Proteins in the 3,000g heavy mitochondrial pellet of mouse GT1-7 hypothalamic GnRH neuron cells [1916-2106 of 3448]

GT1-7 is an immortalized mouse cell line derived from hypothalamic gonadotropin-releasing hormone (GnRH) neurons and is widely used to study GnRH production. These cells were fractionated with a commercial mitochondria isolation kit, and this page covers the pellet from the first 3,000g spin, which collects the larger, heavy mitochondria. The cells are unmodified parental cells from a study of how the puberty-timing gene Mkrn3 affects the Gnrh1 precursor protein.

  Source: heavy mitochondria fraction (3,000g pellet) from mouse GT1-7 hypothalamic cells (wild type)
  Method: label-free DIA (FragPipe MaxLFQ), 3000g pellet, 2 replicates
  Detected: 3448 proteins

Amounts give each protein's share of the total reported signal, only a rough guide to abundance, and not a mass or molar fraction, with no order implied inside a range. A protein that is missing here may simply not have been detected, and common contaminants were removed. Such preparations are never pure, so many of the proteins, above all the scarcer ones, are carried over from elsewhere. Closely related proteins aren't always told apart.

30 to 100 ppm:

| Gene | Accession | Description | Usual location |
| --- | --- | --- | --- |
| Abce1 | P61222 | ATP-binding cassette sub-family E member 1 | cytoplasm and mitochondrion |
| Abcf3 | Q8K268 | ATP-binding cassette sub-family F member 3 |  |
| Acp2 | P24638 | Lysosomal acid phosphatase | lysosome |
| Aip | O08915 | AH receptor-interacting protein | cytoplasm |
| Akap8 | Q9DBR0 | A-kinase anchor protein 8 | nucleus and nucleolus |
| Akr1b1 | P45376 | Aldo-keto reductase family 1 member B1 | cytoplasm |
| Aldh3a2 | P47740 | Aldehyde dehydrogenase family 3 member A2 | membrane and microsome membrane |
| Aldh6a1 | Q9EQ20 | Methylmalonate-semialdehyde/malonate-semialdehyde dehydrogenase [acylating], mitochondrial | mitochondrion |
| Anln | Q8K298 | Anillin | nucleus and cytoplasm |
| Ap3s1 | Q9DCR2 | AP-3 complex subunit sigma-1 | Golgi and cytoplasmic vesicle membrane |
| Arhgef40 | Q3UPH7 | Rho guanine nucleotide exchange factor 40 | cytoplasm |
| Atg5 | Q99J83 | Autophagy protein 5 | cytoplasm and preautophagosomal structure membrane |
| Atp6v0a1 | Q9Z1G4 | V-type proton ATPase 116 kDa subunit a 1 | cytoplasmic vesicle and clathrin-coated vesicle membrane |
| Atxn10 | P28658 | Ataxin-10 | cytoplasm and perinuclear region |
| Auh | Q9JLZ3 | Methylglutaconyl-CoA hydratase, mitochondrial | mitochondrion |
| Bin1 | O08539 | Myc box-dependent-interacting protein 1 | nucleus and cytoplasm |
| Bpnt1 | Q9Z0S1 | 3'(2'),5'-bisphosphate nucleotidase 1 |  |
| Bzw1 | Q9CQC6 | eIF5-mimic protein 2 |  |
| C2cd2 | E9Q3C1 | C2 domain-containing protein 2 | membrane |
| Cadm4 | Q8R464 | Cell adhesion molecule 4 | membrane |
| Camlg | P49070 | Guided entry of tail-anchored proteins factor CAMLG | endoplasmic reticulum |
| Ccdc51 | Q3URS9 | Mitochondrial potassium channel | mitochondrion |
| Cdk5rap3 | Q99LM2 | CDK5 regulatory subunit-associated protein 3 | endoplasmic reticulum and cytoplasm |
| Cep55 | Q8BT07 | Centrosomal protein of 55 kDa | cytoplasm and cytoskeleton |
| Cers4 | Q9D6J1 | Ceramide synthase 4 | endoplasmic reticulum |
| Chmp1a | Q921W0 | Charged multivesicular body protein 1a | cytoplasm and endosome membrane |
| Ciapin1 | Q8WTY4 | Anamorsin | cytoplasm and nucleus |
| Col6a1 | Q04857 | Collagen alpha-1(VI) chain | secreted and extracellular space |
| Commd3 | Q63829 | COMM domain-containing protein 3 | cytoplasm and nucleus |
| Coq7 | P97478 | NADPH-dependent 3-demethoxyubiquinone 3-hydroxylase, mitochondrial | mitochondrion |
| Coq9 | Q8K1Z0 | Ubiquinone biosynthesis protein COQ9, mitochondrial | mitochondrion |
| Cox14 | Q8BH51 | Cytochrome c oxidase assembly protein COX14 | mitochondrion |
| Cpne3 | Q8BT60 | Copine-3 | nucleus and cytoplasm |
| Csgalnact2 | Q8C1F4 | Chondroitin sulfate N-acetylgalactosaminyltransferase 2 | Golgi |
| Cul1 | Q9WTX6 | Cullin-1 |  |
| Ddx6 | P54823 | Probable ATP-dependent RNA helicase DDX6 | cytoplasm and p-body |
| Dnajb4 | Q9D832 | DnaJ homolog subfamily B member 4 | cytoplasm and cell membrane |
| Dpm1 | O70152 | Dolichol-phosphate mannosyltransferase subunit 1 | endoplasmic reticulum |
| Eftud2 | O08810 | 116 kDa U5 small nuclear ribonucleoprotein component | nucleus |
| Eif3j2 | Q66JS6 | Eukaryotic translation initiation factor 3 subunit J-B | cytoplasm |
| Ephb4 | P54761 | Ephrin type-B receptor 4 | cell membrane |
| Fam50a | Q9WV03 | Protein FAM50A | nucleus |
| Fam98b | Q80VD1 | Protein FAM98B | nucleus and cytoplasm |
| Fcho2 | Q3UQN2 | F-BAR domain only protein 2 | membrane and clathrin-coated pit |
| Gbf1 | Q6DFZ1 | Golgi-specific brefeldin A-resistance guanine nucleotide exchange factor 1 | Golgi and endoplasmic reticulum |
| Gfer | P56213 | FAD-linked sulfhydryl oxidase ALR | mitochondrion |
| Ghdc | Q99J23 | GH3 domain-containing protein | endoplasmic reticulum and nucleus |
| Glod4 | Q9CPV4 | Glyoxalase domain-containing protein 4 | mitochondrion |
| Glrx3 | Q9CQM9 | Glutaredoxin-3 | cytoplasm and cytosol |
| Gng10 | Q9CXP8 | Guanine nucleotide-binding protein G(I)/G(S)/G(O) subunit gamma-10 | cell membrane |
| Golga4 | Q91VW5 | Golgin subfamily A member 4 | cytoplasm and Golgi |
| Got1 | P05201 | Aspartate aminotransferase, cytoplasmic | cytoplasm |
| Gtf2i | Q9ESZ8 | General transcription factor II-I | cytoplasm and nucleus |
| Gyg1 | Q9R062 | Glycogenin-1 | cytoplasm and nucleus |
| Hacd3 | Q8K2C9 | Very-long-chain (3R)-3-hydroxyacyl-CoA dehydratase 3 | endoplasmic reticulum |
| Hars2 | Q99KK9 | Histidine--tRNA ligase, mitochondrial | mitochondrion |
| Hat1 | Q8BY71 | Histone acetyltransferase type B catalytic subunit | nucleus and mitochondrion |
| Hdac6 | Q9Z2V5 | Protein deacetylase HDAC6 | cytoplasm and cytoskeleton |
| Hnrnpll | Q921F4 | Heterogeneous nuclear ribonucleoprotein L-like |  |
| Igbp1 | Q61249 | Immunoglobulin-binding protein 1 | cytoplasm |
| Impa1 | O55023 | Inositol monophosphatase 1 | cytoplasm |
| Ipo7 | Q9EPL8 | Importin-7 | cytoplasm and nucleus |
| Itga7 | Q61738 | Integrin alpha-7 | membrane |
| Kpna3 | O35344 | Importin subunit alpha-4 | cytoplasm and nucleus |
| Larp1 | Q6ZQ58 | La-related protein 1 | cytoplasm and cytoplasmic granule |
| Lims1 | Q99JW4 | LIM and senescent cell antigen-like-containing domain protein 1 | cell junction and focal adhesion |
| Llgl1 | Q80Y17 | Lethal(2) giant larvae protein homolog 1 | early endosome membrane and Golgi |
| Lss | Q8BLN5 | Lanosterol synthase | endoplasmic reticulum |
| Lyplal1 | Q3UFF7 | Lysophospholipase-like protein 1 | cytoplasm and cytosol |
| Magoh | P61327 | Protein mago nashi homolog | nucleus and cytoplasm |
| Maip1 | Q8BHE8 | m-AAA protease-interacting protein 1, mitochondrial | mitochondrion |
| Man2b2 | O54782 | Epididymis-specific alpha-mannosidase | secreted |
| Me1 | P06801 | NADP-dependent malic enzyme | cytoplasm |
| Mid1 | O70583 | E3 ubiquitin-protein ligase Midline-1 | cytoplasm and cytoskeleton |
| Mix23 | Q8R3Q6 | Protein MIX23 |  |
| Mrpl14 | Q9D1I6 | Large ribosomal subunit protein uL14m | mitochondrion |
| Mrpl32 | Q9DCI9 | Large ribosomal subunit protein bL32m | mitochondrion |
| Mrpl34 | Q99N91 | Large ribosomal subunit protein bL34m | mitochondrion |
| Mrpl57 | Q9CQF8 | Large ribosomal subunit protein mL63 | mitochondrion |
| Mrps16 | Q9CPX7 | Small ribosomal subunit protein bS16m | mitochondrion |
| Mrps9 | Q9D7N3 | Small ribosomal subunit protein uS9m | mitochondrion |
| Msi1 | Q61474 | RNA-binding protein Musashi homolog 1 | cytoplasm and nucleus |
| Naa10 | Q9QY36 | N-alpha-acetyltransferase 10 | cytoplasm and nucleus |
| Ndufaf3 | Q9JKL4 | NADH dehydrogenase [ubiquinone] 1 alpha subcomplex assembly factor 3 | nucleus and mitochondrion |
| Niban2 | Q8R1F1 | Protein Niban 2 | cytoplasm and cytosol |
| Nipsnap3b | Q9CQE1 | Protein NipSnap homolog 3B | cytoplasm and cytosol |
| Notch2 | O35516 | Neurogenic locus notch homolog protein 2 | cell membrane and nucleus |
| Nrbp1 | Q99J45 | Nuclear receptor-binding protein | cytoplasm and cell cortex |
| Nsdhl | Q9R1J0 | Sterol-4-alpha-carboxylate 3-dehydrogenase, decarboxylating | endoplasmic reticulum and lipid droplet |
| Nup155 | Q99P88 | Nuclear pore complex protein Nup155 | nucleus and nuclear pore complex |
| Oas1a | P11928 | 2'-5'-oligoadenylate synthase 1A | cytoplasm and mitochondrion |
| Otud4 | B2RRE7 | OTU domain-containing protein 4 | cytoplasm and nucleus |
| P10404 | P10404 | MLV-related proviral Env polyprotein | virion membrane and cell membrane |
| Pafah1b2 | Q61206 | Platelet-activating factor acetylhydrolase IB subunit alpha2 | cytoplasm |
| Pam | P97467 | Peptidyl-glycine alpha-amidating monooxygenase | cytoplasmic vesicle and secretory vesicle membrane |
| Parn | Q8VDG3 | Poly(A)-specific ribonuclease PARN | nucleus and cytoplasm |
| Pebp1 | P70296 | Phosphatidylethanolamine-binding protein 1 | cytoplasm |
| Pex5 | O09012 | Peroxisomal targeting signal 1 receptor | cytoplasm and cytosol |
| Phospho1 | Q8R2H9 | Phosphoethanolamine/phosphocholine phosphatase | extracellular vesicle |
| Pkd2 | O35245 | Polycystin-2 | cell projection and cilium membrane |
| Pkn1 | P70268 | Serine/threonine-protein kinase N1 | cytoplasm and nucleus |
| Plaa | P27612 | Phospholipase A-2-activating protein | nucleus and cytoplasm |
| Plpp3 | Q99JY8 | Phospholipid phosphatase 3 | cell membrane and basolateral cell membrane |
| Plrg1 | Q922V4 | Pleiotropic regulator 1 | nucleus |
| Plxna1 | P70206 | Plexin-A1 | cell membrane |
| Poglut3 | G5E897 | Protein O-glucosyltransferase 3 | endoplasmic reticulum |
| Pola2 | P33611 | DNA polymerase alpha subunit B | nucleus |
| Pold1 | P52431 | DNA polymerase delta catalytic subunit | nucleus |
| Ppfia2 | Q8BSS9 | Liprin-alpha-2 | cytoplasm and cell surface |
| Ppm1l | Q8BHN0 | Protein phosphatase 1L | membrane |
| Ppp1r13l | Q5I1X5 | RelA-associated inhibitor | cytoplasm and nucleus |
| Ppp2cb | P62715 | Serine/threonine-protein phosphatase 2A catalytic subunit beta isoform | cytoplasm and nucleus |
| Ppt1 | O88531 | Palmitoyl-protein thioesterase 1 | lysosome and secreted |
| Prkaa1 | Q5EG47 | 5'-AMP-activated protein kinase catalytic subunit alpha-1 | cytoplasm and nucleus |
| Prkar2b | P31324 | cAMP-dependent protein kinase type II-beta regulatory subunit | cytoplasm and cell membrane |
| Prkg1 | P0C605 | cGMP-dependent protein kinase 1 | cytoplasm |
| Prmt1 | Q9JIF0 | Protein arginine N-methyltransferase 1 | nucleus and nucleoplasm |
| Prpf4 | Q9DAW6 | U4/U6 small nuclear ribonucleoprotein Prp4 | nucleus |
| Ptcd3 | Q14C51 | Small ribosomal subunit protein mS39 | mitochondrion |
| Ptpra | P18052 | Receptor-type tyrosine-protein phosphatase alpha | cell membrane and cell junction |
| Puf60 | Q3UEB3 | Poly(U)-binding-splicing factor PUF60 | nucleus |
| Rab3gap2 | Q8BMG7 | Rab3 GTPase-activating protein non-catalytic subunit | cytoplasm and endoplasmic reticulum |
| Rabep2 | Q91WG2 | Rab GTPase-binding effector protein 2 | cytoplasm and early endosome |
| Rap2c | Q8BU31 | Ras-related protein Rap-2c | cytoplasm and recycling endosome membrane |
| Rars2 | Q3U186 | Probable arginine--tRNA ligase, mitochondrial | mitochondrion |
| Rbm25 | B2RY56 | RNA-binding protein 25 | nucleus and cytoplasm |
| Reep5 | Q60870 | Receptor expression-enhancing protein 5 | endoplasmic reticulum and sarcoplasmic reticulum membrane |
| Rfc1 | P35601 | Replication factor C subunit 1 | nucleus |
| Rps27l | Q6ZWY3 | Small ribosomal subunit protein eS27-like |  |
| RTRAF | Q9CQE8 | RNA transcription, translation and transport factor protein | nucleus and cytoplasm |
| S100a4 | P07091 | Protein S100-A4 | secreted and nucleus |
| S100a6 | P14069 | Protein S100-A6 | nucleus and cytoplasm |
| Sap18 | O55128 | Histone deacetylase complex subunit SAP18 | nucleus and cytoplasm |
| Sco1 | Q5SUC9 | Protein SCO1 homolog, mitochondrial | mitochondrion |
| Sdcbp | O08992 | Syntenin-1 | cell junction and focal adhesion |
| Shroom2 | A2ALU4 | Protein Shroom2 | apical cell membrane and cell junction |
| Slc12a9 | Q99MR3 | Solute carrier family 12 member 9 | cell membrane and lysosome |
| Slc25a20 | Q9Z2Z6 | Mitochondrial carnitine/acylcarnitine carrier protein | mitochondrion |
| Slc7a6 | Q8BGK6 | Y+L amino acid transporter 2 | cell membrane |
| Slc9a1 | Q61165 | Sodium/hydrogen exchanger 1 | cell membrane and basolateral cell membrane |
| Smpdl3b | P58242 | Acid sphingomyelinase-like phosphodiesterase 3b | secreted and cell membrane |
| Snx7 | Q9CY18 | Sorting nexin-7 | early endosome membrane |
| Snx8 | Q8CFD4 | Sorting nexin-8 | early endosome membrane |
| Son | Q9QX47 | Protein SON | nucleus |
| Spart | Q8R1X6 | Spartin | cytoplasm and midbody |
| Spats2 | Q8K1N4 | Spermatogenesis-associated serine-rich protein 2 | cytoplasm |
| Spg21 | Q9CQC8 | Maspardin | cytoplasm |
| Spg7 | Q3ULF4 | Mitochondrial inner membrane m-AAA protease component paraplegin | mitochondrion |
| Spryd7 | Q3TFQ1 | SPRY domain-containing protein 7 |  |
| Sra1 | Q80VJ2 | Steroid receptor RNA activator 1 | nucleus and cytoplasm |
| Srp19 | Q9D7A6 | Signal recognition particle 19 kDa protein | cytoplasm and nucleus |
| Strn3 | Q9ERG2 | Striatin-3 | cytoplasm and membrane |
| Stx2 | Q00262 | Syntaxin-2 | membrane |
| Sugt1 | Q9CX34 | Protein SGT1 homolog | cytoplasm and nucleus |
| Supt4h1a | P63271 | Transcription elongation factor SPT4-A | nucleus |
| Supt5h | O55201 | Transcription elongation factor SPT5 | nucleus |
| Supt6h | Q62383 | Transcription elongation factor SPT6 | nucleus |
| Synj1 | Q8CHC4 | Synaptojanin-1 | cytoplasm and perinuclear region |
| Tars1 | Q9D0R2 | Threonine--tRNA ligase 1, cytoplasmic | cytoplasm |
| Tcof1 | O08784 | Treacle protein | nucleus and nucleolus |
| Timm21 | Q8CCM6 | Mitochondrial import inner membrane translocase subunit Tim21 | mitochondrion |
| Timm22 | Q9CQ85 | Mitochondrial import inner membrane translocase subunit Tim22 | mitochondrion |
| Tm9sf1 | Q9DBU0 | Transmembrane 9 superfamily member 1 | lysosome and cytoplasmic vesicle |
| Tmc3 | Q7TQ69 | Transmembrane channel-like protein 3 | membrane |
| Tmem237 | Q3V0J1 | Transmembrane protein 237 | membrane and cell projection |
| Tmem256 | Q5F285 | Transmembrane protein 256 | membrane |
| Tmem59 | Q9QY73 | Transmembrane protein 59 | late endosome membrane and lysosome |
| Top1 | Q04750 | DNA topoisomerase 1 | nucleus and nucleolus |
| Trim3 | Q9R1R2 | Tripartite motif-containing protein 3 | cytoplasm and early endosome |
| Trp53i11 | Q4QQM4 | Tumor protein p53-inducible protein 11 | membrane |
| Tsg101 | Q61187 | Tumor susceptibility gene 101 protein | cytoplasm and early endosome membrane |
| Tubb6 | Q922F4 | Tubulin beta-6 chain | cytoplasm and cytoskeleton |
| Tysnd1 | Q9DBA6 | Peroxisomal leader peptide-processing protease | peroxisome |
| Ubap2 | Q91VX2 | Ubiquitin-associated protein 2 | nucleus and chromosome |
| Ube2k | P61087 | Ubiquitin-conjugating enzyme E2 K | cytoplasm |
| Ube2l3 | P68037 | Ubiquitin-conjugating enzyme E2 L3 | nucleus and cytoplasm |
| Ublcp1 | Q8BGR9 | Ubiquitin-like domain-containing CTD phosphatase 1 | nucleus |
| Uchl5 | Q9WUP7 | Ubiquitin carboxyl-terminal hydrolase isozyme L5 | cytoplasm and nucleus |
| Umps | P13439 | Uridine 5'-monophosphate synthase |  |
| Uqcc2 | Q9CQY6 | Ubiquinol-cytochrome c reductase complex assembly factor 2 | mitochondrion |
| Usp10 | P52479 | Ubiquitin carboxyl-terminal hydrolase 10 | cytoplasm and nucleus |
| Usp30 | Q3UN04 | Ubiquitin carboxyl-terminal hydrolase 30 | mitochondrion |
| Usp7 | Q6A4J8 | Ubiquitin carboxyl-terminal hydrolase 7 | nucleus and cytoplasm |
| Vps13a | Q5H8C4 | Intermembrane lipid transfer protein VPS13A | mitochondrion and endoplasmic reticulum |
| Wfs1 | P56695 | Wolframin | endoplasmic reticulum and cytoplasmic vesicle |
| Wnt5a | P22725 | Protein Wnt-5a | secreted and extracellular space |
| Xpo1 | Q6P5F9 | Exportin-1 | cytoplasm and nucleus |
| Yars1 | Q91WQ3 | Tyrosine--tRNA ligase, cytoplasmic | cytoplasm and nucleus |
| Zc3hc1 | Q80YV2 | Zinc finger C3HC-type protein 1 | nucleus |
| Zdhhc13 | Q9CWU2 | Palmitoyltransferase ZDHHC13 | Golgi and cytoplasmic vesicle membrane |
| Zwint | Q9CQU5 | Outer kinetochore KNL1 complex subunit ZWINT | nucleus and chromosome |